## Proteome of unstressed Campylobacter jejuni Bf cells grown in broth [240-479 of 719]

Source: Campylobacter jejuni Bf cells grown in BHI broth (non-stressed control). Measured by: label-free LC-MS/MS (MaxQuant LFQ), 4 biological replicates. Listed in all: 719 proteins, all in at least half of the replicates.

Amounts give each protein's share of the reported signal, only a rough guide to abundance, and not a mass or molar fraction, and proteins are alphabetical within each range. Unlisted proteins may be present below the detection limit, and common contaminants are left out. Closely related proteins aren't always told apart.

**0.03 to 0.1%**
  A0A090KNL9 Superoxide dismutase
  A0A0H3PA20 dCTP deaminase
  A0A1D9BLZ6 Lon protease
  A0A1D9BM27 Glutamine--fructose-6-phosphate aminotransferase [isomerizing]
  A0A1E7NHH0 Transcription termination/antitermination protein NusA
  A0A1E7NHL0 DNA ligase
  A0A1E7NI01 Heterodisulfide reductase subunit B
  A0A1E7NI93 Flagellar motor switch protein FliN
  A0A1E7NJ01 Acetyl-coenzyme A carboxylase carboxyl transferase subunit beta
  A0A1E7NJ27 Phosphoglucosamine mutase
  A0A1E7NKA7 NADH-quinone oxidoreductase subunit D
  A0A1E7NLB5 Flagellar modification protein B
  A0A1E7NLG5 N-acetyl sugar amidotransferase
  A0A1E7NMC6 Hydrogenase small subunit
  A0A1E7NMH7 Thiol:disulfide interchange protein DsbA
  A0A1E7NQB0 Small ribosomal subunit protein uS7
  A0A1E7NUL4 Small ribosomal subunit protein uS11
  A0A1E7NUV3 Molybdopterin molybdenumtransferase
  A0A1E7NVD9 ATP-dependent protease ATPase subunit HslU
  A0A1E7P061 Polyphosphate kinase
  A0A1E7P252 MetQ/NlpA family ABC transporter substrate-binding protein
  A0A1E7P9L0 Exodeoxyribonuclease III
  A0A1E7PB20 Probable transcriptional regulatory protein C3H42_01390
  A0A1E7PEE3 Acyl carrier protein
  A0A1E7PG39 Aminodeoxyfutalosine synthase
  A0A1E7PGL8 Signal recognition particle receptor FtsY
  A0A1E7PHM0 Threonine--tRNA ligase
  A0A1E7PJ16 Aspartate carbamoyltransferase
  A0A1J6PV17 Phosphoribosylformylglycinamidine cyclo-ligase
  A0A1J6PZ88 NAD(P)H-dependent oxidoreductase
  A0A1J6UBM3 Replicative DNA helicase
  A0A1S2U1W3 Argininosuccinate lyase
  A0A1S2U2P6 MnmA/TRMU family protein
  A0A1Y2P480 4-hydroxy-tetrahydrodipicolinate synthase
  A0A1Y2P716 Malate dehydrogenase
  A0A1Y2P8C5 Large ribosomal subunit protein bL33
  A0A2U0QS41 FAD-binding oxidoreductase
  A0A2U0QTA2 hydroxymethylpyrimidine kinase
  A0A2U0QTQ3 DJ-1 family protein
  A0A3H5W217 NAD-dependent epimerase/dehydratase
  A0A3H9R6I2 Ribosome-recycling factor
  A0A3J0G1C0 Malonyl CoA-acyl carrier protein transacylase
  A0A3K5CBD6 Phosphate acetyltransferase
  A0A3L2KBZ5 3-oxoacyl-[acyl-carrier-protein] synthase 2
  A0A3S4SDA3 Thiazole synthase
  A0A3X8NEZ8 Type II asparaginase
  A0A431A7L4 Enoyl-[acyl-carrier-protein] reductase
  A0A431BVJ8 Delta-aminolevulinic acid dehydratase
  A0A431EEL2 Protein phosphatase CheZ
  A0A431EQX6 Sugar nucleotidyltransferase
  A0A431G4I8 META domain-containing protein
  A0A448JD81 Peptidyl-prolyl cis-trans isomerase
  A0A5C4YEC9 Threonine synthase
  A0A5C4YFC7 NADH dehydrogenase
  A0A5C7E800 Periplasmic protein
  A0A5T0DBP8 Tungsten ABC transporter substrate-binding protein
  A0A5T0EV90 DUF1090 domain-containing protein
  A0A5T0FP39 Immunity MXAN-0049 protein domain-containing protein
  A0A5T0M599 NADH-quinone oxidoreductase subunit G
  A0A5T0NN86 Adenine phosphoribosyltransferase
  A0A5T0PYS1 Flagellar protein
  A0A5T0SB66 Uncharacterized protein
  A0A5T0SCC0 Bifunctional protein GlmU
  A0A5T0TKM1 DNA gyrase subunit A
  A0A5T0XSN6 protein-glutamate O-methyltransferase
  A0A5T0XUW5 2,3-bisphosphoglycerate-independent phosphoglycerate mutase
  A0A5T0YBG9 Biotin carboxyl carrier protein of acetyl-CoA carboxylase
  A0A5T0Z4B3 Ribonuclease Y
  A0A5T1IGJ4 Thiamine biosynthesis protein ThiF
  A0A5T1IJJ3 Amino acid ABC transporter substrate-binding protein
  A0A5T1IST6 Tyrosine--tRNA ligase
  A0A5T1ITR2 Uncharacterized protein
  A0A5T1IXZ5 Elongation factor 4
  A0A5T1IYX8 Glutamate-1-semialdehyde-2,1-aminomutase
  A0A5T1JK13 Glutamate synthase large subunit
  A0A5T1M9Q5 Alanine--tRNA ligase
  A0A5T1MAF4 Amidophosphoribosyltransferase
  A0A5T1MBD7 Carbon-nitrogen hydrolase family protein
  A0A5T1QW51 Pyridoxal phosphate-dependent aminotransferase
  A0A5T1VYR1 Lysine--tRNA ligase
  A0A5T1VYV6 signal-recognition-particle GTPase
  A0A5T1ZSA3 Valine--tRNA ligase
  A0A5T2BVW9 Class I SAM-dependent methyltransferase
  A0A5Y1PUM8 UDP-N-acetylbacillosamine transaminase
  A0A5Y1W4M0 PDZ domain-containing protein
  A0A5Y6PFG8 Bipartate energy taxis response protein CetA
  A0A5Y7FF49 Ankyrin repeat domain-containing protein
  A0A5Y8V6T9 F0F1 ATP synthase subunit delta
  A0A5Y8WEX5 ATP synthase gamma chain
  A0A5Y8XMA8 Phosphoribosylformylglycinamidine synthase subunit PurL
  A0A5Y8Y7J2 GTP cyclohydrolase 1
  A0A5Y8Y835 DUF697 domain-containing protein
  A0A5Y8Y8H0 D-3-phosphoglycerate dehydrogenase
  A0A5Y8Y9J6 4-hydroxy-3-methylbut-2-en-1-yl diphosphate synthase (flavodoxin)
  A0A5Y8ZAZ6 Bifunctional tRNA (5-methylaminomethyl-2-thiouridine)(34)-methyltransferase MnmD/FAD-dependent 5-carboxymethylaminomethyl-2-thiouridine(34) oxidoreductase MnmC
  A0A5Y9BS03 Fumarate reductase iron-sulfur subunit
  A0A5Y9CHK7 Disulfide bond formation protein DsbI
  A0A5Z0BXF4 Bipartate energy taxis response protein CetB
  A0A5Z0CCZ1 Polysaccharide export protein
  A0A5Z0CEF0 UDP-glucose 4-epimerase
  A0A5Z0CHD5 Single-stranded DNA-binding protein
  A0A5Z1C9W2 4-oxalocrotonate tautomerase family protein
  A0A5Z1D5I0 Helix-turn-helix domain-containing protein
  A0A5Z1HW68 Capsular biosynthesis protein
  A0A5Z1IFM0 Type VI secretion system contractile sheath large subunit
  A0A623TEN3 Tol-Pal system protein TolB
  A0A624F5R7 Iron-sulfur cluster-binding protein
  A0A624F6V1 Phosphomethylpyrimidine synthase ThiC
  A0A626TST7 Outer membrane protein assembly factor BamA
  A0A690UZC4 Large ribosomal subunit protein uL6
  A0A693LZ22 Methionine--tRNA ligase
  A0A694RYU3 Group 1 major outer membrane porin protein PorA
  A0A698FH67 3-hydroxyacyl-[acyl-carrier-protein] dehydratase
  A0A698TV13 Peptide chain release factor 1
  A0A6C7R713 Histidinol dehydrogenase
  A0A6C7UI70 Flagellar assembly factor FliW
  A0A6C7UK59 Glutamate--tRNA ligase
  A0A6C7WJH3 Phosphoribosylformylglycinamidine synthase I
  A0A6H6IA00 Flagellar hook protein FlgE
  A0AAD0HBT0 N-acetyl-gamma-glutamyl-phosphate reductase
  A0AAD0HBY5 N-carbamoylputrescine amidase
  A0AAD0MGB9 Carbamoyl phosphate synthase small chain
  A0AAD0MGG9 Coproporphyrinogen-III oxidase
  A0AAD2LM75 Acyl carrier protein
  A0AAD2URR9 NAD(P)H-dependent oxidoreductase
  A0AAD2US28 Glycine--tRNA ligase beta subunit
  A0AAD2USL0 Isoleucine--tRNA ligase
  A0AAD2USL9 Polyribonucleotide nucleotidyltransferase
  A0AAD2USZ7 CTP synthase
  A0AAD2UTB6 HugZ family heme oxygenase
  A0AAD2UTS5 ATP phosphoribosyltransferase
  A0AAD2UU46 Glutamyl-tRNA(Gln) amidotransferase subunit A
  A0AAD2Z1H2 Glutamate--tRNA ligase
  A0AAE8G6H3 ATP-dependent protease subunit HslV
  A0AAE8GAT5 ABC transporter ATP-binding protein
  A0AAE8KE20 Protein RecA
  A0AAE8KEP9 AAA family ATPase
  A0AAN3C5F0 DNA translocase FtsK
  A0AAN3CEX0 Cbb3-type cytochrome oxidase assembly protein CcoS
  A0AAN3UYJ0 DUF4299 family protein
  A0AAN4IWK5 DUF1911 domain-containing protein
  A6N874 Transducer-like protein 1b
  accC-1 Biotin carboxylase
  ccoP Cytochrome c oxidase subunit III
  CEP74_01380 DUF262 domain-containing protein
  CJJ81176_0018 Uncharacterized protein
  CJJ81176_0149 Tetratricopeptide repeat protein
  CJJ81176_0159 Periplasmic protein
  CJJ81176_0186 Aminotransferase, classes I and II
  CJJ81176_0275 HDOD domain-containing protein
  CJJ81176_0462 Pyridoxamine 5-phosphate oxidase putative domain-containing protein
  CJJ81176_0494 Amino acid ABC transporter, ATP-binding protein
  CJJ81176_0601 GatB/Yqey family protein
  CJJ81176_0724 Peptidase, U32 family
  CJJ81176_0797 Periplasmic protein
  CJJ81176_0809 Campylobacter invasion antigen D C-terminal domain-containing protein
  CJJ81176_0973 Peptidyl-arginine deiminase family protein
  CJJ81176_0980 RNA-binding protein KhpB N-terminal domain-containing protein
  CJJ81176_1045 Lipoprotein, putative
  CJJ81176_1241 DNA-binding response regulator
  CJJ81176_1265 Uncharacterized protein
  CJJ81176_1271 Tautomerase
  CJJ81176_1483 DNA-binding response regulator
  CJJ81176_1493 UPF0033 domain-containing protein
  CJJ81176_1657 DUF411 domain-containing protein
  clpX ATP-dependent Clp protease ATP-binding subunit ClpX
  cmeC CmeC
  fdhB Formate dehydrogenase, iron-sulfur subunit
  fliG Flagellar motor switch protein FliG
  ftsZ Cell division protein FtsZ
  fur Ferric uptake regulation protein
  HS23.14 Methyltransferase FkbM domain-containing protein
  ilvN Acetolactate synthase small subunit
  kdsB 3-deoxy-D-manno-octulosonate cytidylyltransferase
  lpxD UDP-3-O-acylglucosamine N-acyltransferase
  mqnC Cyclic dehypoxanthine futalosine synthase
  nrdB Ribonucleoside-diphosphate reductase subunit beta
  obgE GTPase Obg
  pgi Glucose-6-phosphate isomerase
  pgk Phosphoglycerate kinase
  proB Glutamate 5-kinase
  purB-1 Adenylosuccinate lyase
  purE N5-carboxyaminoimidazole ribonucleotide mutase
  Q6S442 UDP-N-acetylglucosamine 4,6-dehydratase
  ribB 3,4-dihydroxy-2-butanone 4-phosphate synthase
  salC Peptidylprolyl isomerase SalC
  secD Protein translocase subunit SecD
  thyX Flavin-dependent thymidylate synthase
  tssB TssB

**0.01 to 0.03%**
  A0A0H3PBA7 GDP-L-fucose synthase
  A0A0S2CG62 Phosphoheptose isomerase
  A0A1D9BL96 Cytochrome C biogenesis protein
  A0A1E7NHU6 Glycine--tRNA ligase alpha subunit
  A0A1E7NJ12 Diaminopimelate decarboxylase
  A0A1E7P7X5 Cytokinin riboside 5-monophosphate phosphoribohydrolase
  A0A2U0QRS5 Transaldolase
  A0A2U0QT89 Leucine--tRNA ligase
  A0A381CQU8 Pyridoxine 5-phosphate synthase
  A0A381D1J3 Rod shape-determining protein MreC
  A0A3K6UZN9 Rhodanese-like domain-containing protein
  A0A3S4S8T0 Glycolate oxidase
  A0A3S4VZ98 Carbon starvation protein A
  A0A3S5EKI5 CiaB protein
  A0A400TLF0 Phosphoglucosamine mutase PgmL
  A0A5C4YBZ2 Pseudaminic acid synthase
  A0A5C4YGX3 Uncharacterized protein
  A0A5T0Z4L2 5-methyltetrahydropteroyltriglutamate--homocysteine methyltransferase
  A0A5T1II79 Nitronate monooxygenase
  A0A5T1VWH6 L-serine dehydratase
  A0A5T1VYT2 Peptidylprolyl isomerase
  A0A5T2BK28 UDP-N-acetylmuramate--L-alanine ligase
  A0A5Y6S4L5 AAA family ATPase
  A0A5Y7E7C2 Dihydroxy-acid dehydratase
  A0A5Y8XH40 4-hydroxy-tetrahydrodipicolinate reductase
  A0A5Y8Y8A0 F0F1 ATP synthase subunit B
  A0A5Y8Y8Z0 Ornithine carbamoyltransferase
  A0A626TUU8 Surface exposed lipoprotein JlpA
  A0AAD2UV98 L-glutamate gamma-semialdehyde dehydrogenase
  A0AAD2Z2S3 Biotin synthase
  A0AAD2Z3S1 Pseudaminic acid cytidylyltransferase
  A0AAE8G5T6 UPF0323 domain-containing protein
  A0AAE8KEH1 Histidine--tRNA ligase
  A0AAP8BAY4 Guanylate kinase
  A0AAQ3CMK0 Acetate kinase
  atpF ATP synthase subunit b
  cheB protein-glutamate methylesterase
  CJJ81176_0127 DUF6844 domain-containing protein
  CJJ81176_0135 Chromosome partitioning protein, ParA family
  CJJ81176_0145 TonB system transport protein ExbD, putative
  CJJ81176_0428 SPOR domain-containing protein
  CJJ81176_0488 Peptidase, putative
  CJJ81176_0533 DegT/DnrJ/EryC1/StrS aminotransferase family
  CJJ81176_1158 Sialic acid synthase
  CJJ81176_1222 Lipoprotein, putative
  CJJ81176_1228 Peptidase, M23/M37 family
  CJJ81176_1633 Nucleoid-associated protein CJJ81176_1633
  hom Homoserine dehydrogenase
  QQI97_000959 AAA family ATPase
  rpoD RNA polymerase sigma factor SigA
  yidC Membrane protein insertase YidC